Human plasma lipids 2 hours after a borage-oil meal versus a control-fat meal

In a blinded crossover study, the same healthy adults ate, on different days, a meal containing either borage oil, rich in gamma-linolenic acid (GLA, 18:3n6), or a control blend of corn, safflower, sunflower and olive oils. Plasma taken 2 hours after each meal was compared by reversed-phase LC-MS lipidomics in positive mode. Because both meals supply fat, this contrast isolates the effect of the fat's fatty acid composition.

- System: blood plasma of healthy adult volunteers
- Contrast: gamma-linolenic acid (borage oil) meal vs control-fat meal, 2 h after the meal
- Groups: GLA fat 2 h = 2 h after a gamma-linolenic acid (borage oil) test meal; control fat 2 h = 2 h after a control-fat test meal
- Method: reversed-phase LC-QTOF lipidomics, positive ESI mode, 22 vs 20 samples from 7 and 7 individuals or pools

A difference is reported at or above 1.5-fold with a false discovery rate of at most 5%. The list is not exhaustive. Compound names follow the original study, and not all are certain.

Of 251 compounds compared, 17 were higher and none lower in “GLA fat 2 h” than in “control fat 2 h”.

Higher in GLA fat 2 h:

| molecule | fold change | consistent replicates |
| --- | --- | --- |
| TG 54:9 | 32-fold | 22/22 |
| TG 54:8 | 18-fold | 22/22 |
| TG 48:6 | 15-fold | 22/22 |
| TG 58:4 | 12-fold | 22/22 |
| TG 60:6 | 9.3-fold | 22/22 |
| TG 60:4 | 8.5-fold | 22/22 |
| TG 58:5 | 7.5-fold | 22/22 |
| TG 62:4 | 7.3-fold | 21/22 |
| TG 52:6 | 6.2-fold | 22/22 |
| TG 64:3 | 5.9-fold | 21/22 |
| TG 54:7 | 5.7-fold | 22/22 |
| TG 60:5 | 5.6-fold | 22/22 |
| TG 48:5 | 4.3-fold | 22/22 |
| TG 56:10 | 4.1-fold | 22/22 |
| TG 46:5 | 3.5-fold | 22/22 |
| TG 62:3 | 3.5-fold | 22/22 |
| DG 36:5 | 2-fold | 22/22 |

The lipids that are higher after borage oil are almost all triacylglycerols, mostly highly unsaturated, led by TG 54:9 and TG 54:8, whose compositions fit several 18:3 chains. DG 36:5, consistent with an 18:2 plus 18:3 diacylglycerol, is also higher. Sum compositions do not separate GLA from alpha-linolenic acid. The 20–22 samples per group are repeated test days from only 7 individuals.